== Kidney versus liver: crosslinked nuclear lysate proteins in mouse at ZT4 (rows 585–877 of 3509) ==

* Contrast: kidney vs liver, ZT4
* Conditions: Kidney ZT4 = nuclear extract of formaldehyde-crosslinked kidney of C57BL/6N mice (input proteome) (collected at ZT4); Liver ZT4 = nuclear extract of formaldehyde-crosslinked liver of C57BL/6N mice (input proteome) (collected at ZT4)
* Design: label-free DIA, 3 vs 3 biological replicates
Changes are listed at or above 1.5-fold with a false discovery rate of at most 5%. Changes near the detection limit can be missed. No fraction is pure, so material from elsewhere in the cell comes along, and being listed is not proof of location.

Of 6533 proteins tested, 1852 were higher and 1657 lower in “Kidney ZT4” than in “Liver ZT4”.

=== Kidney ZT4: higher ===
gene	accession	protein	factor	q
Mpp7	Q8BVD5	MAGUK p55 subfamily member 7	6.8×	1e-05
Miox	Q9QXN5	Inositol oxygenase	6.8×	0.02
Aspa	Q8R3P0	Aspartoacylase	6.7×	0.001
Trappc2	Q9CQP2	Trafficking protein particle complex subunit 2	6.7×	0.003
Nt5e	Q61503	5'-nucleotidase	6.6×	2e-05
Aprt	P08030	Adenine phosphoribosyltransferase	6.6×	5e-06
Ppp1r9a	H3BJD6	Isoform of Q7TN74, Protein phosphatase 1, regulatory subunit 9A	6.6×	0.0003
Dnph1	Q80VJ3	5-hydroxymethyl-dUMP N-hydrolase	6.6×	3e-05
Adamtsl4	Q80T21	ADAMTS-like protein 4	6.6×	5e-05
Ehd4	Q9EQP2	EH domain-containing protein 4	6.6×	7e-06
Uap1l1	Q3TW96	UDP-N-acetylhexosamine pyrophosphorylase-like protein 1	6.6×	2e-05
Coq9	Q8K1Z0	Ubiquinone biosynthesis protein COQ9, mitochondrial	6.5×	6e-05
Sdr39u1	Q5M8N4	Epimerase family protein SDR39U1	6.5×	3e-05
Tom1l2	Q5SRX1	TOM1-like protein 2	6.5×	3e-05
Fkbp1a	P26883	Peptidyl-prolyl cis-trans isomerase FKBP1A	6.4×	4e-06
Pakap	O54931	PALM2-AKAP2 fusion protein	6.4×	3e-06
Atp6v1b2	P62814	V-type proton ATPase subunit B, brain isoform	6.4×	8e-06
Nutf2	P61971	Nuclear transport factor 2	6.4×	7e-06
Guk1	Q64520	Guanylate kinase	6.4×	5e-06
Ighg2c	A0A0A6YY53	Isoform of F6TQW2, Immunoglobulin heavy constant gamma 2C	6.4×	0.0006
Cryzl2	Q3UNZ8	Quinone oxidoreductase-like protein 2	6.4×	0.0004
Hspa12a	Q8K0U4	Heat shock 70 kDa protein 12A	6.3×	5e-05
Chchd7	Q8K2Q5	Coiled-coil-helix-coiled-coil-helix domain-containing protein 7	6.3×	6e-05
Nucb2	P81117	Nucleobindin-2	6.3×	2e-05
S100a10	P08207	Protein S100-A10	6.2×	2e-05
Krt19	P19001	Keratin, type I cytoskeletal 19	6.2×	2e-05
Cubn	Q9JLB4	Cubilin	6.2×	0.003
Atp6v0d1	P51863	V-type proton ATPase subunit d 1	6.2×	6e-06
Agps	Q8C0I1	Alkyldihydroxyacetonephosphate synthase, peroxisomal	6.2×	2e-05
Snx1	Q9WV80	Sorting nexin-1	6.1×	3e-05
Kgd4	Q9CQX8	Alpha-ketoglutarate dehydrogenase component 4	6.1×	4e-06
Lrpap1	P55302	Alpha-2-macroglobulin receptor-associated protein	6×	5e-05
Pecam1	Q08481	Platelet endothelial cell adhesion molecule	6×	0.0002
Lgals3	P16110	Galectin-3	6×	3e-05
Cox17	P56394	Cytochrome c oxidase copper chaperone	6×	4e-05
Golph3l	Q8R088	Golgi phosphoprotein 3-like	5.9×	0.0003
Pkm	P52480	Pyruvate kinase PKM	5.8×	8e-06
Tprn	A2AI08	Taperin	5.7×	0.0001
Bpnt1	Q9Z0S1	3'(2'),5'-bisphosphate nucleotidase 1	5.7×	7e-06
Scamp2	Q9ERN0	Secretory carrier-associated membrane protein 2	5.7×	0.008
Rbm3	O89086	RNA-binding protein 3	5.7×	5e-05
Akap12	Q9WTQ5	A-kinase anchor protein 12	5.7×	7e-06
Fhit	O89106	Bis(5'-adenosyl)-triphosphatase	5.7×	3e-06
Fxn	O35943	Frataxin, mitochondrial	5.7×	0.0001
Cdh1	P09803	Cadherin-1	5.7×	7e-05
Myof	Q69ZN7	Myoferlin	5.6×	0.0003
Mrpl52	Q9D0Y8	Large ribosomal subunit protein mL52	5.6×	0.0003
C1qa	P98086	Complement C1q subcomponent subunit A	5.6×	0.0005
Ogn	Q62000	Mimecan	5.6×	0.01
Pdp1	Q3UV70	[Pyruvate dehydrogenase [acetyl-transferring]]-phosphatase 1, mitochondrial	5.5×	0.0001
Akr1b7	P21300	Aldo-keto reductase family 1 member B7	5.5×	5e-05
Ldhd	Q7TNG8	Probable D-lactate dehydrogenase, mitochondrial	5.5×	2e-06
Paox	Q8C0L6	Peroxisomal N(1)-acetyl-spermine/spermidine oxidase	5.5×	1e-05
4931406C07Rik	A0A1L1SSF8	Isoform of Q91V76, RIKEN cDNA 4931406C07 gene	5.5×	4e-06
Atp6v1c1	Q9Z1G3	V-type proton ATPase subunit C 1	5.4×	6e-06
Gas2	P11862	Growth arrest-specific protein 2	5.4×	5e-06
Pgam1	Q9DBJ1	Phosphoglycerate mutase 1	5.4×	5e-06
Gss	P51855	Glutathione synthetase	5.4×	0.0002
Hbb-bs	A8DUK4	Beta-globin	5.4×	1e-05
Rilpl1	Q9JJC6	RILP-like protein 1	5.3×	4e-05
Gnpda1	O88958	Glucosamine-6-phosphate deaminase 1	5.3×	0.002
Arhgap24	Q8C4V1	Rho GTPase-activating protein 24	5.3×	0.03
Bckdk	O55028	Branched-chain alpha-ketoacid dehydrogenase kinase	5.3×	2e-05
Dbn1	Q9QXS6	Drebrin	5.3×	1e-05
Galc	P54818	Galactocerebrosidase	5.3×	0.0007
Pdzd11	Q9CZG9	PDZ domain-containing protein 11	5.2×	1e-05
Nt5c3b	Q3UFY7	7-methylguanosine phosphate-specific 5'-nucleotidase	5.2×	1e-05
Hemk2	Q6SKR2	Methyltransferase HEMK2	5.2×	0.0001
Gstt2	Q61133	Glutathione S-transferase theta-2	5.1×	5e-06
Ank3	G5E8K5	Ankyrin-3	5.1×	2e-05
Nedd4l	Q8CFI0	E3 ubiquitin-protein ligase NEDD4-like	5.1×	0.0004
Nherf2	Q9JHL1	Na(+)/H(+) exchange regulatory cofactor NHE-RF2	5×	2e-05
Arhgef16	Q3U5C8	Rho guanine nucleotide exchange factor 16	5×	0.0002
Tpd52	Q62393	Tumor protein D52	5×	0.0001
Upp1	P52624	Uridine phosphorylase 1	5×	0.0006
Lpl	P11152	Lipoprotein lipase	5×	7e-06
Tinagl1	Q99JR5	Tubulointerstitial nephritis antigen-like	5×	7e-05
Snx12	O70493	Sorting nexin-12	5×	0.0001
Lrp2	A2ARV4	Low-density lipoprotein receptor-related protein 2	5×	0.01
Gng12	Q9DAS9	Guanine nucleotide-binding protein G(I)/G(S)/G(O) subunit gamma-12	4.9×	7e-05
Prdx5	P99029	Peroxiredoxin-5, mitochondrial	4.9×	9e-06
Msrb2	Q78J03	Methionine-R-sulfoxide reductase B2, mitochondrial	4.9×	2e-05
Msi2	Q920Q6	RNA-binding protein Musashi homolog 2	4.9×	2e-05
Ahnak	E9Q616	AHNAK nucleoprotein (desmoyokin)	4.9×	1e-05
Pawr	Q925B0	PRKC apoptosis WT1 regulator protein	4.9×	2e-05
Sod3	O09164	Extracellular superoxide dismutase [Cu-Zn]	4.9×	6e-05
C4bpa	P08607	C4b-binding protein	4.9×	3e-05
Hbb-y	P02104	Hemoglobin subunit epsilon-Y2	4.9×	0.0005
Bgn	P28653	Biglycan	4.8×	0.0002
Tpm1	P58771	Tropomyosin alpha-1 chain	4.8×	0.0002
Nes	Q6P5H2	Nestin	4.8×	1e-05

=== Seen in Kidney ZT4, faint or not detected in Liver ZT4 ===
symbol	accession	description	replicates_detected
Rhpn1	Q61085	Rhophilin-1	3/3
Gng2	P63213	Guanine nucleotide-binding protein G(I)/G(S)/G(O) subunit gamma-2	3/3
Rcsd1	Q3UZA1	CapZ-interacting protein	3/3
Spon1	Q8VCC9	Spondin-1	3/3
Gcnt1	Q09324	Beta-1,3-galactosyl-O-glycosyl-glycoprotein beta-1,6-N-acetylglucosaminyltransferase	3/3
Rab11fip2	G3XA57	Rab11 family-interacting protein 2	3/3
Rab34	Q64008	Ras-related protein Rab-34	3/3
Rap1gap	A2ALS5	Rap1 GTPase-activating protein 1	3/3
Itga7	Q61738	Integrin alpha-7	3/3
Cd93	O89103	Complement component C1q receptor	3/3
Vdr	P48281	Vitamin D3 receptor	3/3
Folh1	O35409	Glutamate carboxypeptidase 2	3/3
Slc8a1	P70414	Sodium/calcium exchanger 1	3/3
Sytl4	Q9R0Q1	Synaptotagmin-like protein 4	3/3
Myzap	Q3UIJ9	Myocardial zonula adherens protein	3/3
Thap4	Q6P3Z3	Peroxynitrite isomerase THAP4	3/3
Rapgef3	Q8VCC8	Rap guanine nucleotide exchange factor 3	3/3
Timp3	P39876	Metalloproteinase inhibitor 3	3/3
Nhs	B1AV60	Isoform of B9EJX2, NHS actin remodeling regulator	3/3
Fuca1	Q99LJ1	Tissue alpha-L-fucosidase	3/3
Iftap	Q9CQI4	Intraflagellar transport-associated protein	3/3
Slc12a2	P55012	Solute carrier family 12 member 2	3/3
Smtn	Q921U8	Smoothelin	3/3
Kirrel1	Q80W68	Kin of IRRE-like protein 1	3/3
Fam107a	Q78TU8	Actin-associated protein FAM107A	3/3
Pkp3	Q9QY23	Plakophilin-3	3/3
Lcn2	P11672	Neutrophil gelatinase-associated lipocalin	3/3
Lrrc66	Q8K0B3	Leucine-rich repeat-containing protein 66	3/3
Slc22a7	Q91WU2	Solute carrier family 22 member 7	3/3
Obp1b	A2AEP0	Odorant-binding protein 1b	3/3
Meis1	Q60954	Homeobox protein Meis1	3/3
Rogdi	Q3TDK6	Protein rogdi homolog	3/3
Ptk7	Q8BKG3	Inactive tyrosine-protein kinase 7	3/3
Nxn	P97346	Nucleoredoxin	3/3
Nherf4	Q99MJ6	Na(+)/H(+) exchange regulatory cofactor NHE-RF4	3/3
Slc9a1	Q61165	Sodium/hydrogen exchanger 1	3/3
Afap1l1	Q8BZI0	Actin filament-associated protein 1-like 1	3/3
Synpo2	Q91YE8	Synaptopodin-2	3/3
Ptpn13	Q64512	Tyrosine-protein phosphatase non-receptor type 13	3/3
Tmod1	P49813	Tropomodulin-1	3/3
Xpnpep2	B1AVD1	Xaa-Pro aminopeptidase 2	3/3
Jam3	Q9D8B7	Junctional adhesion molecule C	3/3
Znf503	Q7TMA2	Zinc finger protein 503	3/3
Kank4	Q6P9J5	KN motif and ankyrin repeat domain-containing protein 4	3/3
Slc5a8	Q8BYF6	Sodium-coupled monocarboxylate transporter 1	3/3
Ap1m2	Q9WVP1	AP-1 complex subunit mu-2	3/3
Lrrc19	Q8BZT5	Leucine-rich repeat-containing protein 19	3/3
Pcbp3	P57722	Poly(rC)-binding protein 3	3/3
Ift52	Q62559	Intraflagellar transport protein 52 homolog	3/3
Prr15	Q9D1T5	Proline-rich protein 15	3/3
Rnase6	Q9D244	Ribonuclease K6	3/3
Smpdl3a	P70158	Cyclic GMP-AMP phosphodiesterase SMPDL3A	3/3
Pou3f3	P31361	POU domain, class 3, transcription factor 3	3/3
Ncs1	Q8BNY6	Neuronal calcium sensor 1	3/3
Lxn	P70202	Latexin	3/3
Kcnj10	Q9JM63	ATP-sensitive inward rectifier potassium channel 10	3/3
Tbc1d22b	Q80VE5	TBC1 domain family, member 22B	3/3
Pkd2	O35245	Polycystin-2	3/3
Arhgap10	Q6Y5D8	Rho GTPase-activating protein 10	3/3
Ccdc92	Q8VDN4	Coiled-coil domain-containing protein 92	3/3
Tsc22d4	Q9EQN3	TSC22 domain family protein 4	3/3
Igf2bp2	Q5SF07	Insulin-like growth factor 2 mRNA-binding protein 2	3/3
Cd200	O54901	OX-2 membrane glycoprotein	3/3
Kif12	Q9D2Z8	Kinesin-like protein KIF12	3/3
Igkv13-85	A0A075B666	Immunoglobulin kappa chain variable 13-85	3/3
Cyria	Q8BHZ0	CYFIP-related Rac1 interactor A	3/3
Serpinb6b	O08804	NK13	3/3
Emid1	Q91VF5	EMI domain-containing protein 1	3/3
Cebpzos	Q8BTE5	Protein CEBPZOS	3/3
Nudcd3	Q8R1N4	NudC domain-containing protein 3	3/3
Gcfc2	Q8BKT3	Intron Large complex component GCFC2	3/3
Slc12a6	Q924N4	Solute carrier family 12 member 6	3/3
Abr	Q5SSL4	Active breakpoint cluster region-related protein	3/3
Spp2	Q8K1I3	Secreted phosphoprotein 24	3/3
Slit2	Q9R1B9	Slit homolog 2 protein	3/3
Actn3	O88990	Alpha-actinin-3	3/3
Zbed3	Q9D0L1	Zinc finger BED domain-containing protein 3	3/3
Cyp4a12a	Q91WL5	Cytochrome P450 4A12A	3/3
Tmem65	Q4VAE3	Transmembrane protein 65	3/3
Apbb2	Q9DBR4	Amyloid beta precursor protein binding family B member 2	3/3
Tead1	P30051	Transcriptional enhancer factor TEF-1	3/3
Bspry	Q80YW5	B box and SPRY domain-containing protein	3/3
B9d2	Q3UK10	B9 domain-containing protein 2	3/3
Clcnkb	Q9WUB6	Chloride channel protein ClC-Kb	3/3
Tsku	Q8CBR6	Tsukushi	3/3
Efnb2	P52800	Ephrin-B2	3/3
Rhbdf1	Q6PIX5	Inactive rhomboid protein 1	3/3
Ampd3	O08739	AMP deaminase 3	3/3
Smim24	Q0VG18	Small integral membrane protein 24	3/3
Mthfd2l	D3YZG8	Bifunctional methylenetetrahydrofolate dehydrogenase/cyclohydrolase 2, mitochondrial	3/3
Acyp2	P56375	Acylphosphatase-2	3/3

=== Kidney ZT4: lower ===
gene_name	accession	description	factor	q
Sardh	Q99LB7	Sarcosine dehydrogenase, mitochondrial	6.6×	7e-05
Ca5a	P23589	Carbonic anhydrase 5A, mitochondrial	6.6×	7e-06
Wrnip1	Q91XU0	ATPase WRNIP1	6.6×	7e-05
Aspg	A0JNU3	60 kDa lysophospholipase	6.5×	7e-06
Adk	P55264	Adenosine kinase	6.5×	4e-06
Tmem97	Q8VD00	Sigma intracellular receptor 2	6.4×	0.0001
Ido2	Q8R0V5	Indoleamine 2,3-dioxygenase 2	6.3×	4e-05
C2cd2	E9Q3C1	C2 domain-containing protein 2	6.2×	2e-05
Egfr	Q01279	Epidermal growth factor receptor	6.1×	0.0003
Pkp2	Q9CQ73	Plakophilin-2	6.1×	8e-06
1600014C10Rik	A0A0U1RNT4	Isoform of Q8WUR0, RIKEN cDNA 1600014C10 gene	6×	0.0001
Bag3	Q9JLV1	BAG family molecular chaperone regulator 3	6×	2e-05
Palmd	Q9JHU2	Palmdelphin	6×	1e-05
Tmem205	Q91XE8	Transmembrane protein 205	5.9×	4e-05
Sult1b1	Q9QWG7	Sulfotransferase 1B1	5.9×	7e-05
Apob	E9Q414	Apolipoprotein B-100	5.9×	5e-06
Paqr9	Q6TCG2	Membrane progesterone receptor epsilon	5.9×	5e-05
Tars1	Q9D0R2	Threonine--tRNA ligase 1, cytoplasmic	5.9×	9e-05
Ttc36	Q8VBW8	Tetratricopeptide repeat protein 36	5.9×	2e-05
Gprin3	Q8BWS5	G protein-regulated inducer of neurite outgrowth 3	5.9×	3e-05
Hsd3b6	O35469	3 beta-hydroxysteroid dehydrogenase/Delta 5-->4-isomerase type 6	5.8×	5e-05
Rrbp1	Q99PL5	Ribosome-binding protein 1	5.8×	3e-06
Gale	Q8R059	UDP-glucose 4-epimerase	5.8×	2e-05
Acsl1	P41216	Long-chain-fatty-acid--CoA ligase 1	5.7×	0.0004
Ass1	P16460	Argininosuccinate synthase	5.7×	2e-05
Cyp4a14	O35728	Cytochrome P450 4A14	5.7×	0.0004
Cyp2d9	P11714	Cytochrome P450 2D9	5.7×	0.002
Tmt1b	Q9DD20	Thiol S-methyltransferase TMT1B	5.7×	5e-05
Dmgdh	Q9DBT9	Dimethylglycine dehydrogenase, mitochondrial	5.6×	1e-05
Ifi35	Q9D8C4	Interferon-induced 35 kDa protein homolog	5.6×	0.0002
Fndc3a	Q8BX90	Fibronectin type-III domain-containing protein 3A	5.5×	2e-05
Plin2	P43883	Perilipin-2	5.5×	8e-05
Lpgat1	Q91YX5	Acyl-CoA:lysophosphatidylglycerol acyltransferase 1	5.4×	7e-05
Acss3	Q14DH7	Acyl-CoA synthetase short-chain family member 3, mitochondrial	5.4×	0.0001
Sema4g	Q9WUH7	Semaphorin-4G	5.4×	0.0004
Mvk	Q9R008	Mevalonate kinase	5.4×	7e-06
Snd1	Q78PY7	Staphylococcal nuclease domain-containing protein 1	5.3×	9e-05
Aldh2	P47738	Aldehyde dehydrogenase, mitochondrial	5.3×	5e-06
Cebpb	P28033	CCAAT/enhancer-binding protein beta	5.3×	0.0001
Lgals8	Q9JL15	Galectin-8	5.3×	5e-05
Stat2	Q9WVL2	Signal transducer and activator of transcription 2	5.3×	0.0003
Pde3b	Q61409	cGMP-inhibited 3',5'-cyclic phosphodiesterase 3B	5.2×	0.0001
Trex1	Q91XB0	Three-prime repair exonuclease 1	5.2×	0.0004
Slc22a26	E9Q6M5	Isoform of Q91WJ2, Solute carrier family 22 (organic cation transporter), member 26	5.2×	2e-05
Gamt	O35969	Guanidinoacetate N-methyltransferase	5.2×	1e-05
Epx	P49290	Eosinophil peroxidase	5.2×	3e-05
Ephx1	Q9D379	Epoxide hydrolase 1	5.1×	0.0001
Kynu	Q9CXF0	Kynureninase	5.1×	0.004
Dpys	Q9EQF5	Dihydropyrimidinase	5.1×	5e-05
Fkbp11	Q9D1M7	Peptidyl-prolyl cis-trans isomerase FKBP11	5.1×	2e-05
Nqo2	Q9JI75	Ribosyldihydronicotinamide dehydrogenase [quinone]	5.1×	3e-05
Stt3a	P46978	Dolichyl-diphosphooligosaccharide--protein glycosyltransferase subunit STT3A	5×	0.0004
Fdft1	P53798	Squalene synthase	5×	0.002
Abcc3	B2RX12	ATP-binding cassette sub-family C member 3	5×	0.0001
Pid1	Q3UBG2	PTB-containing, cubilin and LRP1-interacting protein	5×	3e-05
Ttc13	A0A1L1SSC7	Tetratricopeptide repeat domain 13	5×	0.0006
Mrc1	Q61830	Macrophage mannose receptor 1	5×	0.01
Sntb1	Q99L88	Beta-1-syntrophin	5×	5e-06
Tmbim6	Q9D2C7	Bax inhibitor 1	4.9×	9e-05
Hdlbp	Q8VDJ3	Vigilin	4.9×	8e-06
Znf276	Q8CE64	Zinc finger protein 276	4.9×	0.001
Mocs1	Q5RKZ7	Molybdenum cofactor biosynthesis protein 1	4.9×	2e-05
Lrrc59	Q922Q8	Leucine-rich repeat-containing protein 59	4.8×	7e-06
Sec63	Q8VHE0	Translocation protein SEC63 homolog	4.8×	0.0005
Cyb5r3	Q9DCN2	NADH-cytochrome b5 reductase 3	4.8×	8e-06
Acaa2	Q8BWT1	3-ketoacyl-CoA thiolase, mitochondrial	4.8×	2e-06
Dennd5b	A2RSQ0	DENN domain-containing protein 5B	4.7×	0.0004
Cgn	P59242	Cingulin	4.7×	6e-06
Sec61a1	P61620	Protein transport protein Sec61 subunit alpha isoform 1	4.7×	0.001
Bdh1	Q80XN0	D-beta-hydroxybutyrate dehydrogenase, mitochondrial	4.7×	5e-06
Nmi	O35309	N-myc-interactor	4.7×	2e-05
Decr2	Q9WV68	Peroxisomal 2,4-dienoyl-CoA reductase [(3E)-enoyl-CoA-producing]	4.7×	0.0004
Acacb	E9Q4Z2	Acetyl-CoA carboxylase 2	4.7×	0.03
Sts	P50427	Steryl-sulfatase	4.7×	0.0001
Lss	Q8BLN5	Lanosterol synthase	4.7×	0.002
Mia3	Q8BI84	Transport and Golgi organization protein 1 homolog	4.6×	1e-05
Acaca	Q5SWU9	Acetyl-CoA carboxylase 1	4.6×	0.0001
Fan1	Q69ZT1	Fanconi-associated nuclease 1	4.6×	2e-05
Cep85	Q8BMK0	Centrosomal protein of 85 kDa	4.6×	0.004
Lmf1	Q3U3R4	Lipase maturation factor 1	4.6×	0.0005
Aldh1l1	Q8R0Y6	Cytosolic 10-formyltetrahydrofolate dehydrogenase	4.6×	0.0002
Xdh	Q00519	Xanthine dehydrogenase/oxidase	4.6×	2e-05
Slc25a13	Q9QXX4	Electrogenic aspartate/glutamate antiporter SLC25A13, mitochondrial	4.6×	0.0003
Fabp5	Q05816	Fatty acid-binding protein 5	4.6×	3e-05
Ablim3	Q69ZX8	Actin-binding LIM protein 3	4.6×	0.01
Aldh3a2	P47740	Aldehyde dehydrogenase family 3 member A2	4.5×	7e-06
Ddx27	Q921N6	Probable ATP-dependent RNA helicase DDX27	4.5×	0.0005
Hsd17b7	O88736	3-keto-steroid reductase/17-beta-hydroxysteroid dehydrogenase 7	4.5×	3e-05
Noc3l	Q8VI84	Nucleolar complex protein 3 homolog	4.5×	0.008
Pbld2	Q9CXN7	Phenazine biosynthesis-like domain-containing protein 2	4.5×	0.0009
Stard13	Q923Q2	StAR-related lipid transfer protein 13	4.5×	2e-05

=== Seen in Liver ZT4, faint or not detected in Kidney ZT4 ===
gene	accession	protein	replicates_detected
Onecut2	Q6XBJ3	One cut domain family member 2	3/3
Taf2	Q8C176	Transcription initiation factor TFIID subunit 2	3/3
Rdh5	O55240	Retinol dehydrogenase 5	3/3
Twnk	Q8CIW5	Twinkle mtDNA helicase	3/3
C1rl	Q3UZ09	Complement C1r subcomponent-like protein	3/3
Hat1	Q8BY71	Histone acetyltransferase type B catalytic subunit	3/3
Bap1	Q99PU7	Ubiquitin carboxyl-terminal hydrolase BAP1	3/3
Themis2	Q91YX0	Protein THEMIS2	3/3
Slco2b1	Q8BXB6	Solute carrier organic anion transporter family member 2B1	3/3
Trim8	Q99PJ2	E3 ubiquitin-protein ligase TRIM8	3/3
Rcl1	Q9JJT0	RNA 3'-terminal phosphate cyclase-like protein	3/3
Ormdl2	Q9CQZ0	ORM1-like protein 2	3/3
Abtb2	Q7TQI7	Ankyrin repeat and BTB/POZ domain-containing protein 2	3/3
Kdm5c	P41230	Lysine-specific demethylase 5C	3/3
Cdadc1	Q8BMD5	Cytidine and dCMP deaminase domain-containing protein 1	3/3
Dio1	Q61153	Type I iodothyronine deiodinase	3/3
Abcb10	Q9JI39	ATP-binding cassette sub-family B member 10, mitochondrial	3/3
Gtf2h4	O70422	General transcription factor IIH subunit 4	3/3
C1ra	Q8CG16	Complement C1r-A subcomponent	3/3
Nbr1	P97432	Next to BRCA1 gene 1 protein	3/3